Nuclear autoantigenic sperm protein (nasp) in Danio rerio

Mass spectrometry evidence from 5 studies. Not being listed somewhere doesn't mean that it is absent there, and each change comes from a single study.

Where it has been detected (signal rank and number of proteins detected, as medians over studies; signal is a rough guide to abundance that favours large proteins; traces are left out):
  embryo — #470 of 3800 (1 study)
  PAC2 cells — #1600 of 6400 (1 study)
  endothelial cells — #890 of 2000 (1 study)
  larval trunk — #2000 of 5700 (1 study)
  atrium — #3500 of 5300 (1 study)

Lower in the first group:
  day 14 (stationary phase) vs day 8 (exponential phase) — zebrafish PAC2 embryonic cell line cultured cells — 1.9-fold (n=4)
  day 28 (late stationary phase) vs day 4 (early exponential phase) — zebrafish PAC2 embryonic cell line cultured cells — 4.1-fold (n=3)
  day 18 (early stationary phase) vs day 7 (mid-exponential phase) — zebrafish PAC2 embryonic cell line cultured cells — 2.8-fold (n=3)